**Cdo1, Cysteine dioxygenase type 1 in Mus musculus**

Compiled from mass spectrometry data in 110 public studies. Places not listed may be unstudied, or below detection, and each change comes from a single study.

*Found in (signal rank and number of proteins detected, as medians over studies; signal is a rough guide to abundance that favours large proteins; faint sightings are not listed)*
oocytes  #270 of 1800 (6 studies, 180 to 720)
oocytes and preimplantation embryos  #400 of 2600 (1 study)
MII oocytes  #590 of 5200 (3 studies, 290 to 1200)
prostate  #500 of 3100 (2 studies, 410 to 600)
morula  #460 of 2400 (4 studies, 250 to 900)
4-cell embryo  #470 of 2000 (3 studies, 270 to 610)
metaphase II oocytes  #440 of 1600 (1 study)
late 2-cell embryo  #810 of 5200 (2 studies, 270 to 1400)
late 1-cell embryo  #820 of 5200 (2 studies, 310 to 1300)
2-cell embryo  #510 of 1800 (2 studies, 400 to 620)
8-cell embryo  #540 of 1900 (4 studies, 290 to 770)
1-cell embryo  #570 of 2000 (2 studies, 480 to 650)
germinal vesicle oocytes  #800 of 3800 (2 studies, 510 to 1100)
saliva  #730 of 2700 (1 study)
full-grown oocytes  #870 of 3200 (2 studies, 600 to 1100)
fetal liver HSPCs  #1000 of 3800 (1 study)
blastocyst  #1300 of 5100 (2 studies, 820 to 1800)
liver  #1800 of 5100 (66 studies, middle half 1500 to 2300)
epididymal white adipose tissue  #1800 of 4800 (3 studies, 630 to 3400)
hepatocytes  #1600 of 3300 (3 studies, 1200 to 2100)
dentate gyrus granule cell layer  #1800 of 3700 (1 study)
lung  #2700 of 8500 (4 studies, 2000 to 5000)
brown adipose tissue  #2200 of 5300 (6 studies, 1400 to 4200)
hippocampal CA pyramidal cell layer  #2100 of 3800 (1 study)
visceral adipose tissue  #3800 of 8700 (1 study)
subcutaneous adipose tissue  #3800 of 8700 (1 study)
spinal cord stem cell cultures  #2900 of 4900 (1 study)
kidney  #3200 of 5800 (5 studies, 1700 to 3700)
pancreas  #3800 of 7900 (1 study)
sperm  #2900 of 4200 (1 study)
NSC-34 cells  #3600 of 6300 (1 study)
brain  #4500 of 8300 (2 studies, 3500 to 5500)
cortical astrocytes  #4200 of 6500 (1 study)
N9 microglia  #4200 of 6300 (1 study)
gonadal adipose tissue  #4400 of 6400 (1 study)
mammary xenograft tumor (Homo sapiens with Mus musculus)  #5400 of 8100 (1 study)

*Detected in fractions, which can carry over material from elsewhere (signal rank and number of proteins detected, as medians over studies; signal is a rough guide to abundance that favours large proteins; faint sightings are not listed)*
liver, nuclear extract  #1300 of 6500 (1 study)
liver, cytoplasm  #1500 of 6600 (1 study)

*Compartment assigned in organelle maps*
nucleus  liver

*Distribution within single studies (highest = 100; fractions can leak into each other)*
liver 100, kidney 43, brain 41
late 2-cell embryo 100, 4-cell embryo 97, MII oocytes 89, 8-cell embryo 87, down to blastocyst 32
liver 100, kidney 33, brain 15

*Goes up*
Lrrc58 siRNA A vs scramble siRNA [primary hepatocytes isolated from mouse liver, cultured]: 5.2x (n=5)
Lrrc58 siRNA B vs scramble siRNA [primary hepatocytes isolated from mouse liver, cultured]: 6.8x (n=5)
4 weeks vs 1 week of age [kidney of C57BL/6J mice]: quantified only in 4 weeks (n=10)
Apc/Smad4 intestinal cancer cachexia vs wild-type littermates, females [liver of C57BL/6N-background mice]: 2.1x (n=2)
SEKI melanoma xenograft cachexia vs tumour-free controls, males [liver of BALB/c nude mice]: 1.5x (n=2)
HPRT1 DsiRNA lipid nanoparticles vs no lipid nanoparticles, LDLR knockout [liver of mice]: 3.1x (n=3)
IMT vs vehicle, both on a chow diet [liver tissue of adult male C57BL/6N mice on a chow diet]: 2.3x (n=3)
high-fat diet vs chow diet, both vehicle-treated [liver tissue of adult male C57BL/6N mice on a high-fat diet vs liver tissue of adult male C57BL/6N mice on a chow diet]: 2.3x (n=3)
p62 S351A knock-in vs p62 wild type, both with hepatocyte Atg7 knockout [cytoplasmic fraction of livers from 3-month-old C57BL/6 mice]: 27x
p62 T352A knock-in vs p62 wild type, both with hepatocyte Atg7 knockout [cytoplasmic fraction of livers from 3-month-old C57BL/6 mice]: 90x
C26 tumour-bearing cachexia vs PBS control, both vehicle-treated [liver of adult male CD2F1 mice]: 2.4x (n=4)
Lrrc58 knockdown vs scramble shRNA [liver of adult male C57BL/6J mice]: 18x (n=7)
postnatal day 10 vs day 5 [oocytes isolated from mouse ovaries]: 3.1x (n=6)

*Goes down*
blastocyst vs full-grown oocyte [blastocysts from C57BL/6J female x PWK/PhJ male mice, cultured in vitro from 8-cell embryos vs full-grown oocytes of C57BL/6J female mice]: 4.5x (n=2)
high-fat diet vs normal chow diet [interscapular brown adipose tissue of mice]: 3.7x (n=4)
hepatocyte Tsc1 knockout vs wild type [livers of adult female mice after 24 h fasting]: 1.3x (n=4)
hepatocyte Tsc1 knockout with RagA GTP vs wild type [livers of adult female mice after 24 h fasting]: 3.3x (n=4)
Suox knockout vs wild type [liver of mice]: 7.4x (n=5)
hepatocyte-specific Atg7 knockout vs control [cytoplasmic fraction of livers from 3-month-old C57BL/6 mice]: 83x
hepatocyte Atg7 knockout with p62 S351A vs control [cytoplasmic fraction of livers from 3-month-old C57BL/6 mice]: 3.2x
long-acting glucagon analogue vs vehicle, wild type on high-fat diet [liver of mice]: 2.4x (n=4)
ACE2 knockout vs wild type [liver of adult mice]: 1.6x (n=4)
with gut microbiota vs germ-free, both fed borage oil diet [liver of mice]: 1.6x (n=5)
4F mini-oocytes (day 21) vs in vivo fully grown oocytes [oocyte-like cells (mini-oocytes) induced in culture from mouse embryonic stem cells vs fully grown oocytes collected from ovaries of mice]: quantified only in In vivo oocytes (n=3)
8F mini-oocytes (day 21) vs in vivo fully grown oocytes [oocyte-like cells (mini-oocytes) induced in culture from mouse embryonic stem cells vs fully grown oocytes collected from ovaries of mice]: 13x (n=3)
high-fat diet vs control diet [subcutaneous white adipose tissue of adult male C57BL/6 mice]: 2x (n=6)
high-fat diet in low responders vs control diet [subcutaneous white adipose tissue of adult male C57BL/6 mice]: 2.4x (n=5)

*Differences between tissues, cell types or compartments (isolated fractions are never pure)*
kidney vs brain [Mus musculus]: 2.2x higher (n=2)
kidney vs liver, ZT4 [Mus musculus nuclear extract]: 6.9x lower (n=3)
kidney vs liver, ZT7 [Mus musculus nuclear extract]: 4.6x lower (n=3)
kidney vs liver, ZT10 [Mus musculus nuclear extract]: 42x lower (n=3)
liver vs brain [Mus musculus]: 2.4x higher (n=2)
liver vs brain [Mus musculus]: 6.6x higher (n=2)
lung vs liver, ZT7 [Mus musculus nuclear extract]: 4.9x lower (n=3)
lung vs liver, ZT10 [Mus musculus nuclear extract]: 7.1x lower (n=3)